Arpc3 – Actin-related protein 2/3 complex subunit 3, Mus musculus (entries 1 to 262 of 525)

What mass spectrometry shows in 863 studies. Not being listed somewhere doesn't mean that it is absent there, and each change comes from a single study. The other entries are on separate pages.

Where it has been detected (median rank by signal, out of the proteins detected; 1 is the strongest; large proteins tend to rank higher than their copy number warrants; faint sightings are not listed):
  blood myeloid cells [#83 of 6000 (1 study)]
  kidney glomerulus [#120 of 8800 (1 study)]
  forearm bone [#100 of 6400 (1 study)]
  alveolar macrophages [#83 of 4000 (1 study)]
  Hoxb8-derived macrophages [#110 of 5100 (2 studies, 60 to 160)]
  pelvis [#120 of 6100 (1 study)]
  calvaria [#120 of 4600 (1 study)]
  macrophages [#140 of 5500 (2 studies, 120 to 150)]
  bone marrow monocytes [#120 of 4100 (1 study)]
  marginal zone B cells [#130 of 4900 (1 study)]
  splenic marginal zone B cells [#140 of 4900 (1 study)]
  cultured microglia [#170 of 7000 (1 study)]
  peritoneal macrophages [#180 of 6800 (1 study)]
  γδT17 cells [#180 of 6100 (1 study)]
  BMA3.1A7 cells [#170 of 5500 (1 study)]
  J774A.1 cells [#180 of 5900 (1 study)]
  femur [#170 of 3700 (2 studies, 110 to 230)]
  hippocampal neurons [#250 of 7300 (2 studies, 150 to 350)]
  spinal cord macrophages [#280 of 8400 (1 study)]
  gonadal white adipocytes [#270 of 7600 (1 study)]
  bone marrow-derived macrophages (Mus musculus with Mycobacterium avium) [#140 of 2100 (1 study)]
  activated B cells [#280 of 7800 (2 studies, 190 to 360)]
  bone marrow-derived macrophages [#200 of 3600 (13 studies, middle half 150 to 330)]
  preosteoclasts [#250 of 5600 (1 study)]
  monocytic MDSCs [#150 of 1900 (1 study)]
  spleen B cells [#270 of 5900 (2 studies, 240 to 300)]
  leukemia stem cells [#270 of 6100 (2 studies, 110 to 430)]
  spleen T cells [#200 of 3300 (1 study)]
  CD4+ T cells [#280 of 6100 (9 studies, middle half 200 to 370)]
  spleen [#280 of 6100 (13 studies, middle half 230 to 430)]
  bone marrow inflammatory monocytes [#300 of 6700 (1 study)]
  dentate gyrus [#250 of 3800 (2 studies, 200 to 310)]
  osteoclasts [#240 of 3400 (1 study)]
  CD8+ T cells [#340 of 6500 (15 studies, middle half 220 to 600)]
  RIL-175 cells [#180 of 1900 (1 study)]
  stomach [#370 of 7700 (3 studies, 350 to 840)]
  microglia [#320 of 5600 (10 studies, middle half 280 to 570)]
  Hoxb8-derived neutrophils [#270 of 3900 (1 study)]
  Hepa 1-6 cells [#340 of 6100 (2 studies, 270 to 410)]
  bone marrow neutrophils [#270 of 3700 (4 studies, 140 to 1200)]
  splenic red pulp macrophages [#350 of 6400 (1 study)]
  inhibitory forebrain neurons [#280 of 3800 (1 study)]
  jejunum [#350 of 5400 (3 studies, 260 to 1300)]
  small cell lung cancer cells [#360 of 5700 (1 study)]
  activated splenocytes [#340 of 5000 (1 study)]
  pancreatic epithelial cells [#350 of 5400 (1 study)]
  bone marrow [#250 of 2600 (5 studies, 170 to 540)]
  thymus [#460 of 7800 (3 studies, 210 to 640)]
  pancreatic ductal adenocarcinoma xenograft (Homo sapiens with Mus musculus) [#270 of 2800 (1 study)]
  hepatoma cells [#480 of 8600 (1 study)]
  aortic root [#260 of 2400 (1 study)]
  Th17 cells [#360 of 4600 (2 studies, 220 to 510)]
  peritoneal exudate cells [#380 of 4700 (1 study)]
  E0771 cells [#430 of 6000 (1 study)]
  activated T cells [#260 of 2300 (1 study)]
  T-cell blasts [#360 of 4100 (1 study)]
  neuroblastoma tumor [#500 of 8200 (2 studies, 440 to 570)]
  primary neurons [#400 of 5000 (2 studies, 170 to 630)]
  blood progenitor cells [#510 of 8300 (1 study)]
  AML cells [#420 of 5600 (1 study)]
  bone marrow-derived dendritic cells [#310 of 2900 (2 studies, 220 to 400)]
  cortical cultures (Mus musculus with Human alphaherpesvirus 1) [#370 of 4100 (1 study)]
  frontal cortex [#380 of 4200 (3 studies, 340 to 660)]
  calvarial osteoblasts [#400 of 4800 (1 study)]
  cultured hippocampal neurons [#390 of 4400 (1 study)]
  cecal submucosal edema [#270 of 2100 (1 study)]
  cortical cultures [#390 of 4200 (1 study)]
  pancreatic cancer organoids [#430 of 5100 (1 study)]
  hippocampus [#390 of 4100 (47 studies, middle half 260 to 650)]
  saliva [#320 of 2700 (1 study)]
  bone marrow-derived dendritic cells (Mus musculus with Murine coronavirus) [#310 of 2600 (1 study)]
  mast cells [#510 of 6600 (1 study)]
  liver-recruited macrophages [#420 of 4600 (1 study)]
  dorsal root ganglion macrophages [#270 of 1900 (1 study)]
  T cells [#450 of 5100 (4 studies, 270 to 1200)]
  cytotoxic T cells [#520 of 6600 (5 studies, 430 to 690)]
  MEF cells [#470 of 5100 (1 study)]
  preMegE bone marrow progenitors [#440 of 4200 (1 study)]
  naive CD4+ T cells [#330 of 2300 (2 studies, 280 to 370)]
  BV-2 cells [#530 of 6000 (5 studies, 370 to 1900)]
  kidney tubules [#530 of 6100 (2 studies, 410 to 660)]
  intestinal dendritic cells [#170 of 580 (1 study)]
  MutuDC cells [#560 of 6400 (1 study)]
  subcutaneous white adipose tissue [#540 of 6100 (3 studies, 450 to 980)]
  immortalized bone marrow-derived macrophages [#470 of 4400 (5 studies, 270 to 1100)]
  hematopoietic progenitor cells [#590 of 6600 (1 study)]
  intestinal epithelial cells [#630 of 7300 (1 study)]
  visceral adipose tissue [#590 of 6300 (2 studies, 510 to 660)]
  large intestine [#640 of 7300 (1 study)]
  bEnd.3 cells [#550 of 5300 (2 studies)]
  glomerulus [#490 of 4200 (5 studies, 250 to 1400)]
  peripheral nerve [#410 of 2900 (1 study)]
  cerebral microvessels [#360 of 2300 (1 study)]
  pancreatic cancer cells [#640 of 7100 (1 study)]
  corpus callosum [#550 of 5100 (2 studies, 490 to 610)]
  cortical neurons [#540 of 4900 (9 studies, middle half 390 to 840)]
  aorta [#400 of 2800 (6 studies, 290 to 600)]
  bone marrow myeloid cells [#130 of 300 (1 study)]
  cortical GFP-negative cells [#490 of 3900 (2 studies, 440 to 540)]
  striatum [#540 of 4700 (11 studies, middle half 440 to 690)]
  colon (Mus musculus with Citrobacter rodentium) [#550 of 4700 (1 study)]
  RAW264.7 cells [#560 of 4900 (5 studies, 240 to 1200)]
  glomeruli [#800 of 9700 (1 study)]
  Neuro-2a cells [#590 of 5200 (4 studies, 510 to 770)]
  cortex [#470 of 3400 (4 studies, 210 to 680)]
  AML12 cells [#530 of 4100 (3 studies, 360 to 590)]
  cardiac outflow tract [#660 of 6200 (1 study)]
  natural killer cells [#570 of 4600 (2 studies, 160 to 970)]
  pericytes [#600 of 5000 (1 study)]
  subcutaneous adipose tissue [#670 of 6200 (2 studies, 600 to 730)]
  brain [#570 of 4400 (47 studies, middle half 360 to 1000)]
  Paneth cells (Mus musculus with Salmonella enterica) [#580 of 4600 (1 study)]
  cecal contents (microbial community with Mus musculus) [#370 of 1800 (1 study)]
  spinal cord stem cell cultures [#620 of 4900 (1 study)]
  medial prefrontal cortex [#430 of 2400 (1 study)]
  brain endothelial cells [#580 of 4300 (5 studies, 400 to 1400)]
  somites [#770 of 7500 (1 study)]
  preCFU-E bone marrow progenitors [#600 of 4400 (1 study)]
  embryonic cerebral cortex [#710 of 6200 (2 studies, 430 to 980)]
  cortico-hippocampal neurons [#560 of 3800 (1 study)]
  synovial fluid [#400 of 2000 (1 study)]
  primary myoblasts [#650 of 5000 (2 studies, 150 to 1100)]
  Hoxb8 progenitor cells [#630 of 4800 (1 study)]
  3T3-L1 adipocytes [#500 of 3000 (1 study)]
  Paneth cells [#620 of 4600 (1 study)]
  late 2-cell embryo [#670 of 5200 (2 studies, 590 to 740)]
  mIMCD-3 cells [#670 of 5100 (2 studies, 280 to 1100)]
  small intestine epithelium [#610 of 4200 (2 studies, 290 to 940)]
  cortical neurons (Mus musculus with West Nile virus) [#660 of 4800 (1 study)]
  hippocampal CA pyramidal cell layer [#580 of 3800 (1 study)]
  small intestine [#740 of 6000 (2 studies, 690 to 790)]
  IMG microglial cells [#850 of 7700 (2 studies, 700 to 990)]
  B cells [#760 of 6000 (3 studies, 160 to 3300)]
  lung [#690 of 5000 (22 studies, middle half 450 to 860)]
  dentate gyrus granule cell layer [#600 of 3700 (1 study)]
  intestine [#760 of 6000 (4 studies, 380 to 870)]
  C2C12 myotubes [#600 of 3700 (4 studies, 110 to 1000)]
  olfactory bulb [#600 of 3600 (3 studies, 390 to 1400)]
  embryonic fibroblasts [#690 of 4800 (26 studies, middle half 540 to 1100)]
  astrocytes [#820 of 6800 (2 studies, 340 to 1300)]
  late 1-cell embryo [#720 of 5200 (2 studies, 690 to 740)]
  bone marrow pro/pre-B cells [#640 of 4200 (1 study)]
  anterior presomitic mesoderm [#860 of 7500 (1 study)]
  epididymal white adipose tissue [#690 of 4800 (5 studies, 330 to 2100)]
  posterior presomitic mesoderm [#860 of 7400 (1 study)]
  hematopoietic stem cells [#710 of 5100 (2 studies, 420 to 1000)]
  cecum [#650 of 4200 (1 study)]
  cerebellum [#590 of 3400 (13 studies, middle half 320 to 620)]
  motor cortex [#460 of 2100 (1 study)]
  NIH-3T3 cells [#670 of 4300 (9 studies, middle half 560 to 910)]
  colon [#600 of 3300 (12 studies, middle half 490 to 740)]
  muscle-tendon junction [#610 of 3400 (1 study)]
  lung neutrophils [#660 of 4000 (2 studies, 170 to 1200)]
  bone marrow stromal cells [#300 of 800 (1 study)]
  cerebral cortex [#700 of 4400 (16 studies, middle half 430 to 1000)]
  periodontal ligament [#240 of 500 (1 study)]
  iKras PDAC cells [#780 of 5100 (1 study)]
  distal colon [#850 of 6000 (1 study)]
  liver sinusoidal endothelial cells [#890 of 6500 (1 study)]
  LSK hematopoietic stem and progenitor cells [#430 of 1500 (1 study)]
  mammary tumor cells [#580 of 2800 (2 studies, 380 to 780)]
  hypothalamus [#710 of 3900 (9 studies, middle half 650 to 770)]
  back skin [#690 of 3600 (1 study)]
  mini-oocytes [#900 of 6000 (1 study)]
  colonic mucus [#450 of 1500 (1 study)]
  blood basophils [#710 of 3700 (1 study)]
  Ba/F3 cells [#820 of 4900 (3 studies, 800 to 960)]
  Pfa1 cells [#750 of 4100 (1 study)]
  gastric epithelial cells [#790 of 4400 (1 study)]
  pluripotent stem cells [#1000 of 7000 (1 study)]
  superior mesenteric artery [#590 of 2400 (1 study)]
  nucleus pulposus [#780 of 4300 (1 study)]
  proximal colon [#920 of 5900 (1 study)]
  right atrium [#890 of 5500 (2 studies, 410 to 1400)]
  myeloid-derived suppressor cells [#220 of 340 (1 study)]
  blastocyst [#780 of 4200 (5 studies, 330 to 1000)]
  LM3 cells [#920 of 5800 (1 study)]
  skin fibroblasts [#890 of 5400 (1 study)]
  brainstem [#850 of 5000 (2 studies, 820 to 890)]
  pancreatic islets [#920 of 5700 (6 studies, 460 to 2000)]
  colon epithelial cells [#840 of 4700 (5 studies, 720 to 5200)]
  kidney medullary cells [#800 of 4200 (1 study)]
  gonadal adipose tissue [#1000 of 6400 (1 study)]
  lymph node T cells [#1000 of 7000 (1 study)]
  sciatic nerve [#920 of 5500 (6 studies, 410 to 1200)]
  lung fibroblasts [#1000 of 7100 (1 study)]
  pre-B cells [#680 of 3000 (2 studies, 170 to 1200)]
  MII oocytes [#900 of 5200 (3 studies, 690 to 980)]
  intestinal organoids [#850 of 4600 (3 studies, 740 to 1000)]
  Pfa1 embryonic fibroblasts [#560 of 1900 (1 study)]
  peritoneal mast cells [#870 of 4700 (1 study)]
  aortic arch [#560 of 1900 (2 studies, 380 to 740)]
  neural progenitor cells [#870 of 4600 (2 studies, 800 to 930)]
  prefrontal cortex [#960 of 5600 (4 studies, 580 to 2800)]
  splenic CD4+ T cells [#530 of 1700 (1 study)]
  CLU177 cells [#830 of 4100 (1 study)]
  left atrium [#940 of 5300 (2 studies, 480 to 1400)]
  kidney [#910 of 4800 (26 studies, middle half 750 to 1100)]
  sublingual gland [#820 of 3900 (1 study)]
  lens fiber cells [#640 of 2300 (1 study)]
  skin [#690 of 2600 (4 studies, 400 to 1100)]
  thalamus [#960 of 5200 (2 studies, 600 to 1300)]
  right ventricle [#950 of 4900 (3 studies, 550 to 1400)]
  muscle stem cells [#1000 of 5900 (2 studies, 680 to 1400)]
  8-cell embryo [#660 of 2400 (3 studies, 610 to 1200)]
  caudate putamen [#530 of 1500 (1 study)]
  GT1-7 cells [#840 of 3700 (1 study)]
  paw skin [#1100 of 6900 (2 studies, 1100 to 1200)]
  RAW264.7 cells (Mus musculus with Streptococcus suis) [#740 of 2800 (1 study)]
  embryo [#1000 of 5400 (2 studies, 510 to 1500)]
  cochlea [#500 of 1300 (1 study)]
  naive CD8+ T cells [#960 of 4700 (2 studies, 300 to 1600)]
  hippocampal slice culture [#590 of 1800 (1 study)]
  prostate [#780 of 3100 (2 studies, 640 to 910)]
  immortalized macrophages [#830 of 3400 (2 studies, 650 to 1000)]
  morula [#820 of 3300 (3 studies, 800 to 890)]
  ovary [#1200 of 6900 (2 studies, 860 to 1500)]
  spinal cord [#840 of 3400 (4 studies, 710 to 1300)]
  forebrain [#1000 of 4700 (2 studies, 490 to 1500)]
  4-cell embryo [#660 of 2000 (3 studies, 590 to 1200)]
  reprogrammed hepatocytes [#910 of 3800 (1 study)]
  germinal vesicle oocytes [#900 of 3800 (2 studies, 600 to 1200)]
  forepaw [#860 of 3500 (1 study)]
  suprachiasmatic nucleus [#570 of 1500 (1 study)]
  thoracic aorta [#990 of 4400 (2 studies, 590 to 1400)]
  fetal liver HSPCs [#920 of 3800 (1 study)]
  liver [#1000 of 4600 (90 studies, middle half 830 to 1400)]
  lung tumor [#1100 of 5000 (2 studies, 750 to 1400)]
  colon enterocytes [#600 of 1500 (1 study)]
  circle of Willis [#970 of 4000 (1 study)]
  blood plasma [#630 of 1700 (2 studies, 550 to 710)]
  left ventricle [#1100 of 4800 (5 studies, 530 to 1200)]
  dorsal root ganglion [#1400 of 7900 (3 studies, 1100 to 1900)]
  bronchoalveolar lavage fluid [#670 of 1900 (2 studies, 290 to 1100)]
  granulosa cells [#880 of 3200 (1 study)]
  retina [#1000 of 4400 (13 studies, middle half 890 to 1500)]
  neural stem cells [#940 of 3600 (4 studies, 510 to 1300)]
  hippocampal graft (Homo sapiens with Mus musculus) [#1400 of 7600 (1 study)]
  lens [#880 of 3100 (2 studies, 760 to 1000)]
  neocortex [#1100 of 5100 (1 study)]
  muscle [#940 of 3500 (1 study)]
  submandibular gland [#990 of 3900 (1 study)]
  nucleus accumbens [#660 of 1700 (4 studies, 450 to 1000)]
  tenocytes [#1300 of 6200 (1 study)]
  brown adipose tissue [#1100 of 4300 (11 studies, middle half 960 to 1200)]
  spinal cord neural stem cells [#1200 of 5400 (1 study)]
  B16 cells [#1200 of 5600 (1 study)]
  metaphase II oocytes [#680 of 1600 (1 study)]
  tail tendon [#820 of 2300 (1 study)]
  primary hepatocytes [#1200 of 4900 (2 studies, 880 to 1500)]
  hepatocytes [#1200 of 5300 (4 studies, 470 to 2000)]
  ventral tegmental area [#970 of 3200 (1 study)]
  medial forebrain bundle [#650 of 1500 (1 study)]
  fibroblasts [#1400 of 6400 (2 studies, 1300 to 1400)]
  quadriceps muscle [#1200 of 4700 (2 studies, 1100 to 1300)]
  lymph node fibroblastic reticular cells [#910 of 2800 (1 study)]
  induced regulatory T cells [#1100 of 3800 (1 study)]
  colon absorptive progenitor cells [#710 of 1600 (1 study)]
  oocytes and preimplantation embryos [#900 of 2600 (1 study)]
  NCU10K cells [#1100 of 3600 (1 study)]
  heart [#1100 of 3900 (29 studies, middle half 910 to 1400)]
  pancreas [#1200 of 4800 (4 studies, 180 to 1900)]